== Washc3 – WASH complex subunit 3 in Mus musculus ==

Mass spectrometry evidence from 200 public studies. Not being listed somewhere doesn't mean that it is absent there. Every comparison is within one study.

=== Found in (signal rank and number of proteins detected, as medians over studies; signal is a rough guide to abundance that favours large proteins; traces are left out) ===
  midbrain  no. 1500 of 5100 (1 study)
  mast cells  no. 2000 of 6600 (1 study)
  cultured microglia  no. 2100 of 7000 (1 study)
  lens fiber cells  no. 1200 of 2300 (1 study)
  spinal cord stem cell cultures  no. 2300 of 7700 (1 study)
  pancreatic cancer organoids  no. 2000 of 5100 (1 study)
  intestine  no. 2600 of 7800 (2 studies, 2000 to 3200)
  mIMCD3 cells  no. 2200 of 5400 (1 study)
  splenic red pulp macrophages  no. 2400 of 6400 (1 study)
  peritoneal macrophages  no. 2500 of 6800 (1 study)
  primary myoblasts  no. 2400 of 6000 (1 study)
  RAW264.7 cells (Mus musculus with Streptococcus suis)  no. 1600 of 2800 (1 study)
  peripheral nerve  no. 1700 of 2900 (1 study)
  glomerulus  no. 2700 of 7400 (2 studies, 2000 to 3400)
  muscle stem cells  no. 2600 of 6900 (1 study)
  AML12 cells  no. 2400 of 5800 (2 studies, 2300 to 2600)
  podocytes  no. 2900 of 7400 (1 study)
  liver-recruited macrophages  no. 2300 of 4600 (1 study)
  bone marrow-derived macrophages  no. 2700 of 6200 (7 studies, 1900 to 5000)
  GT1-7 cells  no. 2100 of 3700 (1 study)
  cerebellum  no. 2800 of 6300 (2 studies, 2300 to 3200)
  3T3-L1 adipocytes  no. 1900 of 3000 (1 study)
  CGR8 cells  no. 2800 of 6000 (1 study)
  cardiac outflow tract  no. 2900 of 6200 (1 study)
  macrophages  no. 2700 of 5500 (2 studies, 2500 to 3000)
  liver sinusoidal endothelial cells  no. 3000 of 6500 (1 study)
  BV-2 cells  no. 3200 of 7100 (2 studies, 2300 to 4000)
  retina  no. 3300 of 7700 (1 study)
  IMG microglial cells  no. 3300 of 7700 (2 studies, 2900 to 3800)
  Neuro-2a cells  no. 3300 of 7200 (2 studies, 3300 to 3400)
  LLC cells  no. 2900 of 5500 (1 study)
  striatum  no. 3300 of 7000 (2 studies, 1400 to 5300)
  BMA3.1A7 cells  no. 3000 of 5500 (1 study)
  lung fibroblasts  no. 3400 of 7100 (1 study)
  embryonic fibroblasts  no. 3400 of 6900 (11 studies, middle half 3000 to 4300)
  embryonic stem cells  no. 3200 of 6100 (13 studies, middle half 2600 to 4200)
  sciatic nerve  no. 3200 of 5800 (2 studies, 2300 to 4000)
  blastocyst  no. 2700 of 4200 (1 study)
  microglia  no. 3300 of 6300 (7 studies, 1800 to 4100)
  ovary  no. 3700 of 7900 (1 study)
  lung tumor  no. 3100 of 5500 (1 study)
  astrocytes  no. 3500 of 6800 (2 studies, 3400 to 3600)
  hepatoma cells  no. 3900 of 8600 (1 study)
  lung  no. 3900 of 8400 (5 studies, 3200 to 4700)
  C2C12 cells  no. 3300 of 6100 (2 studies, 3200 to 3500)
  cortical neurons  no. 3600 of 6900 (3 studies, 2600 to 5800)
  bEnd.3 cells  no. 3200 of 5600 (1 study)
  C2C12 myotubes  no. 3100 of 5300 (2 studies, 1500 to 4800)
  immortalized bone marrow-derived macrophages  no. 3400 of 6300 (1 study)
  preosteoclasts  no. 3200 of 5600 (1 study)
  kidney  no. 3700 of 7400 (7 studies, 2100 to 6200)
  Ba/F3 cells  no. 3300 of 5700 (1 study)
  B16 cells  no. 3300 of 5600 (1 study)
  skin fibroblasts  no. 3200 of 5400 (1 study)
  γδT17 cells  no. 3400 of 6100 (1 study)
  activated B cells  no. 3900 of 7800 (2 studies, 3500 to 4200)
  gonadal white adipocytes  no. 3900 of 7600 (1 study)
  pancreatic islets  no. 4100 of 8400 (3 studies, 3800 to 4900)
  spleen  no. 4000 of 8100 (5 studies, 3200 to 5400)
  testis  no. 4200 of 8600 (3 studies, 3500 to 4800)
  RAW264.7 cells  no. 3300 of 5300 (3 studies, 770 to 3600)
  liver  no. 3600 of 6400 (32 studies, middle half 2900 to 4000)
  spinal cord neural stem cells  no. 3400 of 5400 (1 study)
  pancreatic cancer cells  no. 3900 of 7100 (1 study)
  hypothalamus  no. 3900 of 7100 (3 studies, 1400 to 4200)
  epididymal white adipose tissue  no. 3800 of 6700 (2 studies, 3600 to 3900)
  Hepa 1-6 cells  no. 4100 of 7800 (1 study)
  heart  no. 3800 of 6600 (2 studies, 3400 to 4100)
  fibroblasts  no. 4100 of 7900 (1 study)
  aorta  no. 3200 of 4800 (1 study)
  round spermatids  no. 3900 of 7000 (1 study)
  hippocampus  no. 3500 of 5400 (6 studies, 2700 to 3900)
  embryo head  no. 4100 of 7400 (1 study)
  kidney tubules  no. 3700 of 6100 (2 studies, 2900 to 4600)
  NIH-3T3 cells  no. 3900 of 6800 (2 studies, 3800 to 4000)
  spinal cord macrophages  no. 4400 of 8400 (1 study)
  thoracic aorta  no. 4300 of 7900 (1 study)
  brain  no. 4200 of 7500 (8 studies, middle half 3700 to 4600)
  cancer-associated fibroblasts  no. 3600 of 5500 (1 study)
  brown adipose tissue  no. 3800 of 6000 (3 studies, 2000 to 5000)
  kidney glomerulus  no. 4600 of 8800 (1 study)
  pancreas  no. 4300 of 7400 (2 studies, 4100 to 4400)
  CD8+ T cells  no. 4200 of 7100 (6 studies, 3000 to 4700)
  nucleus accumbens  no. 3700 of 5400 (1 study)
  thymus  no. 4500 of 7900 (2 studies, 4200 to 4700)
  cerebral cortex  no. 4400 of 7700 (2 studies, 3700 to 5100)
  cytotoxic T cells  no. 4100 of 6600 (1 study)
  dorsal root ganglion  no. 4800 of 8800 (2 studies, 4500 to 5000)
  hepatocytes  no. 3900 of 5900 (2 studies, 2500 to 5300)
  pluripotent stem cells  no. 4300 of 7000 (1 study)
  CD4+ T cells  no. 4200 of 6700 (4 studies, 2500 to 5000)
  cardiomyocytes  no. 3800 of 5500 (1 study)
  posterior presomitic mesoderm  no. 4600 of 7800 (1 study)
  stomach  no. 4700 of 8000 (2 studies, 4400 to 4900)
  B16-F10 cells  no. 4500 of 7400 (1 study)
  J774A.1 cells  no. 4100 of 5900 (1 study)
  prefrontal cortex  no. 4300 of 6400 (1 study)
  colon epithelial cells  no. 4900 of 7700 (1 study)
  visceral adipose tissue  no. 5300 of 8700 (1 study)
  spermatogonia  no. 4800 of 7300 (1 study)
  subcutaneous adipose tissue  no. 5300 of 8700 (1 study)
  anterior presomitic mesoderm  no. 5100 of 7800 (1 study)
  T cells  no. 5000 of 7400 (1 study)
  thalamus  no. 5500 of 8800 (1 study)
  glomeruli  no. 5900 of 9700 (1 study)
  blood progenitor cells  no. 5400 of 8300 (1 study)
  MIN6 cells  no. 5500 of 8300 (1 study)
  somites  no. 5200 of 7500 (1 study)
  colon  no. 6000 of 9400 (2 studies, 5900 to 6200)

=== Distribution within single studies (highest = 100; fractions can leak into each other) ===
  kidney 100, liver 54, brain 51
  fractions of neural stem cells: cytosol 100, whole 91, nucleus 41

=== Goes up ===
  blastocysts from C57BL/6J female x PWK/PhJ male mice, cultured in vitro from 8-cell embryos vs full-grown oocytes of C57BL/6J female mice; blastocyst vs full-grown oocyte: quantified only in Blastocyst (n=2)
  heart tissue of mice; heterozygous Chchd10 mutant knock-in vs wild type: 1.4-fold (n=4)
  mouse macrophages in culture; Neisseria OMVs (50 µg/mL, 24 h) vs PBS: 1.7-fold (n=3)
  sorted blood reticulocytes of mice; Ypel5 conditional knockout vs wild type: 1.4-fold (n=3)

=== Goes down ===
  primary B cells from mouse lymph nodes; activated vs naive: 1.5-fold (n=3)
  CD19+ B cells sorted from lymph nodes of adult C57BL/6 mice; LPS and IL-4 (24 h) vs naive: 1.6-fold (n=3)
  B cells purified from lymph nodes of adult C57BL/6 mice; anti-CD40 + IL-4 (40 h) vs naive: 1.6-fold (n=3)
  B cells purified from lymph nodes of adult C57BL/6 mice; anti-IgM (40 h) vs naive: 1.6-fold (n=3)
  B cells purified from lymph nodes of adult C57BL/6 mice; anti-IgM + anti-CD40 + IL-4 (40 h) vs naive: 1.6-fold (n=3)
  B cells purified from lymph nodes of adult C57BL/6 mice; anti-IgM + IL-4 (40 h) vs naive: 1.6-fold (n=3)
  mouse E14Tg2a embryonic stem cells; 2iL to serum/LIF for 1 day vs 2iL: quantified only in 2iL ground state (n=3)
  mouse E14Tg2a embryonic stem cells; 2iL to serum/LIF for 7 days vs 2iL: quantified only in 2iL ground state (n=3)
  liver of mice; advanced NASH (fibrotic) vs normal: 1.8-fold (n=8)

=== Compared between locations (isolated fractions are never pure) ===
  Mus musculus; cTECs vs mTECs: 1.3-fold higher (n=3)
  Mus musculus; kidney vs brain: 1.9-fold higher (n=2)
  mouse neural stem cells; nucleus vs whole cell input: 2.2-fold lower (n=4)
  mouse neural stem cells; nucleus vs cytosol: 2.4-fold lower (n=4)